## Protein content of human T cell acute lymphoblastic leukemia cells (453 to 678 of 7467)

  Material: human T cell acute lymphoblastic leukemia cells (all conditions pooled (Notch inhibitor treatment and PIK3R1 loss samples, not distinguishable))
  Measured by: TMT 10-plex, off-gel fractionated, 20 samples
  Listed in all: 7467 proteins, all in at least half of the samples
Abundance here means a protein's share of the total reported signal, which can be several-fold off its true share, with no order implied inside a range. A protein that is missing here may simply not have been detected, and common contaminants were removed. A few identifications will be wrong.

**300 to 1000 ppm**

| gene | description |
| --- | --- |
| ABCE1 | ATP-binding cassette sub-family E member 1 |
| ACADVL | Very long-chain specific acyl-CoA dehydrogenase, mitochondrial |
| ACOT7 | Cytosolic acyl coenzyme A thioester hydrolase |
| ADNP | Activity-dependent neuroprotector homeobox protein |
| ADSS2 | Adenylosuccinate synthetase isozyme 2 |
| AGPS | Alkyldihydroxyacetonephosphate synthase, peroxisomal |
| AIFM1 | Apoptosis-inducing factor 1, mitochondrial |
| AKR1B1 | Aldo-keto reductase family 1 member B1 |
| AKR1C3 | Aldo-keto reductase family 1 member C3 |
| ALDH18A1 | Delta-1-pyrroline-5-carboxylate synthase |
| ANP32B | Acidic leucine-rich nuclear phosphoprotein 32 family member B |
| AP2B1 | AP complex subunit beta |
| APEH | Acylamino-acid-releasing enzyme |
| ARCN1 | Coatomer subunit delta |
| ARHGEF2 | Rho guanine nucleotide exchange factor 2 |
| ARPC1B | Actin-related protein 2/3 complex subunit 1B |
| ARPC2 | Actin-related protein 2/3 complex subunit 2 |
| ASH2L | Set1/Ash2 histone methyltransferase complex subunit ASH2 |
| ATIC | Bifunctional purine biosynthesis protein ATIC |
| ATL3 | Atlastin-3 |
| ATP2A2 | Sarcoplasmic/endoplasmic reticulum calcium ATPase 2 |
| ATP5PF | ATP synthase peripheral stalk subunit F6, mitochondrial |
| ATXN2L | Ataxin-2-like protein |
| BANF1 | Barrier-to-autointegration factor |
| BAZ1B | Tyrosine-protein kinase BAZ1B |
| BCLAF1 | Bcl-2-associated transcription factor 1 |
| BLMH | Bleomycin hydrolase |
| BZW1 | eIF5-mimic protein 2 |
| C1QBP | Complement component 1 Q subcomponent-binding protein, mitochondrial |
| CAPG | Macrophage-capping protein |
| CHMP4B | Charged multivesicular body protein 4b |
| CHORDC1 | Cysteine and histidine-rich domain-containing protein 1 |
| CIRBP | Cold-inducible RNA-binding protein |
| COPB1 | Coatomer subunit beta |
| COPB2 | Coatomer subunit beta' |
| COPG1 | Coatomer subunit gamma-1 |
| COX6C | Cytochrome c oxidase subunit 6C |
| CPNE1 | Copine-1 |
| CSNK2A1 | Casein kinase II subunit alpha |
| CSTB | Cystatin-B |
| CTNNBL1 | Beta-catenin-like protein 1 |
| CYB5R3 | NADH-cytochrome b5 reductase 3 |
| CYRIB | CYFIP-related Rac1 interactor B |
| DARS1 | Aspartate--tRNA ligase, cytoplasmic |
| DBI | Acyl-CoA-binding protein |
| DDAH2 | Putative hydrolase DDAH2 |
| DDB1 | DNA damage-binding protein 1 |
| DDX23 | Probable ATP-dependent RNA helicase DDX23 |
| DDX42 | ATP-dependent RNA helicase DDX42 |
| DDX6 | Probable ATP-dependent RNA helicase DDX6 |
| DKC1 | H/ACA ribonucleoprotein complex subunit DKC1 |
| DPP3 | Dipeptidyl peptidase 3 |
| DSTN | Destrin |
| EDF1 | Endothelial differentiation-related factor 1 |
| EFHD2 | EF-hand domain-containing protein D2 |
| EIF2AK2 | Interferon-induced, double-stranded RNA-activated protein kinase |
| EIF3B | Eukaryotic translation initiation factor 3 subunit B |
| EIF3D | Eukaryotic translation initiation factor 3 subunit D |
| EIF3E | Eukaryotic translation initiation factor 3 subunit E |
| EIF3G | Eukaryotic translation initiation factor 3 subunit G |
| EIF4G2 | Eukaryotic translation initiation factor 4 gamma 2 |
| EIF5 | Eukaryotic translation initiation factor 5 |
| ELMO1 | Engulfment and cell motility protein 1 |
| ESYT1 | Extended synaptotagmin-1 |
| FARSB | Phenylalanine--tRNA ligase beta subunit |
| FKBP5 | Peptidyl-prolyl cis-trans isomerase FKBP5 |
| FMNL1 | Formin-like protein 1 |
| FUS | RNA-binding protein FUS |
| G3BP2 | Ras GTPase-activating protein-binding protein 2 |
| GGH | Gamma-glutamyl hydrolase |
| GNAI2 | Guanine nucleotide-binding protein G(i) subunit alpha-2 |
| GSTO1 | Glutathione S-transferase omega-1 |
| HADHB | Trifunctional enzyme subunit beta, mitochondrial |
| HARS1 | Histidine--tRNA ligase, cytoplasmic |
| HCFC1 | Host cell factor 1 |
| HINT1 | Adenosine 5'-monophosphoramidase HINT1 |
| HMGN5 | High mobility group nucleosome-binding domain-containing protein 5 |
| HPRT1 | Hypoxanthine-guanine phosphoribosyltransferase |
| HSD17B10 | 3-hydroxyacyl-CoA dehydrogenase type-2 |
| HSD17B4 | Peroxisomal multifunctional enzyme type 2 |
| HUWE1 | E3 ubiquitin-protein ligase HUWE1 |
| IARS2 | Isoleucine--tRNA ligase, mitochondrial |
| IPO5 | Importin-5 |
| KIF4A | Chromosome-associated kinesin KIF4A |
| LAP3 | Cytosol aminopeptidase |
| LARP7 | La-related protein 7 |
| LASP1 | LIM and SH3 domain protein 1 |
| LETM1 | Mitochondrial proton/calcium exchanger protein |
| LGALS3BP | Galectin-3-binding protein |
| LIG3 | DNA ligase 3 |
| LONP1 | Lon protease homolog, mitochondrial |
| LUC7L3 | Luc7-like protein 3 |
| MACF1 | Microtubule-actin cross-linking factor 1, isoforms 1/2/3/5 |
| MANF | Mesencephalic astrocyte-derived neurotrophic factor |
| MARS1 | Methionine--tRNA ligase, cytoplasmic |
| MAT2A | S-adenosylmethionine synthase isoform type-2 |
| MDN1 | Midasin |
| MIF | Macrophage migration inhibitory factor |
| MSH2 | DNA mismatch repair protein Msh2 |
| MTDH | Protein LYRIC |
| MTPN | Myotrophin |
| MTREX | Exosome RNA helicase MTR4 |
| MYBBP1A | Myb-binding protein 1A |
| MYEF2 | Myelin expression factor 2 |
| MYL12B | Myosin regulatory light chain 12B |
| MYL6 | Myosin light polypeptide 6 |
| MYL6B | Myosin light chain 6B |
| NAP1L1 | Nucleosome assembly protein 1-like 1 |
| NARS1 | Asparagine--tRNA ligase, cytoplasmic |
| NCAPD2 | Condensin complex subunit 1 |
| NEDD8 | Ubiquitin-like protein NEDD8 |
| NHERF1 | Na(+)/H(+) exchange regulatory cofactor NHE-RF1 |
| NUCB2 | Nucleobindin-2 |
| NUDT21 | Cleavage and polyadenylation specificity factor subunit 5 |
| NUP153 | Nuclear pore complex protein Nup153 |
| OXCT1 | Succinyl-CoA:3-ketoacid coenzyme A transferase 1, mitochondrial |
| PBRM1 | Protein polybromo-1 |
| PCM1 | Pericentriolar material 1 protein |
| PCMT1 | Protein-L-isoaspartate(D-aspartate) O-methyltransferase |
| PDS5B | Sister chromatid cohesion protein PDS5 homolog B |
| PEDS1-UBE2V1 | HCG2044781 |
| PFAS | Phosphoribosylformylglycinamidine synthase |
| PFDN6 | Prefoldin subunit 6 |
| PFKM | ATP-dependent 6-phosphofructokinase, muscle type |
| PHPT1 | 14 kDa phosphohistidine phosphatase |
| PITPNA | Phosphatidylinositol transfer protein alpha isoform |
| PITRM1 | Presequence protease, mitochondrial |
| PLCG1 | 1-phosphatidylinositol 4,5-bisphosphate phosphodiesterase gamma-1 |
| PLEC | Plectin |
| POLR2A | DNA-directed RNA polymerase II subunit RPB1 |
| PPA2 | Inorganic pyrophosphatase 2, mitochondrial |
| PPIF | Peptidyl-prolyl cis-trans isomerase F, mitochondrial |
| PRDX5 | Peroxiredoxin-5, mitochondrial |
| PRKACA | cAMP-dependent protein kinase catalytic subunit alpha |
| PRKCSH | Glucosidase 2 subunit beta |
| PRPF3 | U4/U6 small nuclear ribonucleoprotein Prp3 |
| PRPF40A | Pre-mRNA-processing factor 40 homolog A |
| PRPF6 | Pre-mRNA-processing factor 6 |
| PSAT1 | Phosphoserine aminotransferase |
| PSMA2 | Proteasome subunit alpha type-2 |
| PSMA5 | Proteasome subunit alpha type-5 |
| PSMA6 | Proteasome subunit alpha type-6 |
| PSMA7 | Proteasome subunit alpha type-7 |
| PSMC1 | 26S proteasome regulatory subunit 4 |
| PSMC5 | 26S proteasome regulatory subunit 8 |
| PSMC6 | 26S proteasome regulatory subunit 10B |
| PSMD1 | 26S proteasome non-ATPase regulatory subunit 1 |
| PSMD12 | 26S proteasome non-ATPase regulatory subunit 12 |
| PSMD13 | 26S proteasome non-ATPase regulatory subunit 13 |
| PSMD2 | 26S proteasome non-ATPase regulatory subunit 2 |
| PSMD6 | 26S proteasome non-ATPase regulatory subunit 6 |
| PSME2 | Proteasome activator complex subunit 2 |
| PTGES3 | Prostaglandin E synthase 3 |
| RAB11B | Ras-related protein Rab-11B |
| RAB1A | Ras-related protein Rab-1A |
| RABEP1 | Rab GTPase-binding effector protein 1 |
| RAP1B | Ras-related protein Rap-1b |
| RBBP7 | Histone-binding protein RBBP7 |
| RBM12 | RNA-binding protein 12 |
| RBM14 | RNA-binding protein 14 |
| RBM25 | RNA-binding protein 25 |
| RBM39 | RNA-binding protein 39 |
| RBM4 | RNA-binding protein 4 |
| RCSD1 | CapZ-interacting protein |
| RFC1 | Replication factor C subunit 1 |
| RO60 | RNA-binding protein RO60 |
| RPL15 | Large ribosomal subunit protein eL15 |
| RPL18 | 60S ribosomal protein L18 |
| RPL22 | 60S ribosomal protein L22 |
| RPL30 | Large ribosomal subunit protein eL30 |
| RPL31 | Large ribosomal subunit protein eL31 |
| RPL32 | 60S ribosomal protein L32 |
| RPL35 | Large ribosomal subunit protein uL29 |
| RPL37A | Large ribosomal subunit protein eL43 |
| RPLP2 | Large ribosomal subunit protein P2 |
| RPS29 | Small ribosomal subunit protein uS14 |
| RTCB | RNA-splicing ligase RtcB homolog |
| RTRAF | RNA transcription, translation and transport factor protein |
| SAFB2 | Scaffold attachment factor B2 |
| SDHB | Succinate dehydrogenase [ubiquinone] iron-sulfur subunit, mitochondrial |
| SF3A1 | Splicing factor 3A subunit 1 |
| SF3B3 | Splicing factor 3B subunit 3 |
| SH3BGRL | Adapter SH3BGRL |
| SLC25A6 | ADP/ATP translocase 3 |
| SMAP | Small acidic protein |
| SMCHD1 | Structural maintenance of chromosomes flexible hinge domain-containing protein 1 |
| SNRNP70 | U1 small nuclear ribonucleoprotein 70 kDa |
| SNRPD2 | Small nuclear ribonucleoprotein Sm D2 |
| SON | Protein SON |
| SPCS2 | Microsomal signal peptidase 25 kDa subunit |
| SRP14 | Signal recognition particle 14 kDa protein |
| SRP9 | Signal recognition particle 9 kDa protein |
| SSBP1 | Single-stranded DNA-binding protein, mitochondrial |
| STAG2 | Cohesin subunit SA-2 |
| SUB1 | Activated RNA polymerase II transcriptional coactivator p15 |
| SUPT6H | Transcription elongation factor SPT6 |
| SYNCRIP | Heterogeneous nuclear ribonucleoprotein Q |
| TARDBP | TAR DNA-binding protein 43 |
| TBCB | Tubulin-folding cofactor B |
| TCEA1 | Transcription elongation factor A protein 1 |
| TCERG1 | Transcription elongation regulator 1 |
| TCF7 | Transcription factor 7 |
| THOC2 | THO complex subunit 2 |
| THOP1 | Thimet oligopeptidase |
| TIMM44 | Mitochondrial import inner membrane translocase subunit TIM44 |
| TLN2 | Talin-2 |
| TMED10 | Transmembrane emp24 domain-containing protein 10 |
| TMSB15B | Thymosin beta-15B |
| TNPO1 | Transportin-1 |
| TRA2B | Transformer-2 protein homolog beta |
| TRAP1 | Heat shock protein 75 kDa, mitochondrial |
| TRIM25 | E3 ubiquitin/ISG15 ligase TRIM25 |
| TXN | Thioredoxin |
| U2SURP | U2 snRNP-associated SURP motif-containing protein |
| UBA2 | SUMO-activating enzyme subunit 2 |
| UBAP2L | Ubiquitin-associated protein 2-like |
| UBE2N | Ubiquitin-conjugating enzyme E2 N |
| UCHL5 | Ubiquitin carboxyl-terminal hydrolase isozyme L5 |
| UPF1 | Regulator of nonsense transcripts 1 |
| USP7 | Ubiquitin carboxyl-terminal hydrolase 7 |
| VARS1 | Valine--tRNA ligase |
| VPS4B | Vacuolar protein sorting-associated protein 4B |
| VRK1 | Serine/threonine-protein kinase VRK1 |
| WNK1 | Serine/threonine-protein kinase WNK1 |
| XPO1 | Exportin-1 |
| YBX1 | Y-box-binding protein 1 |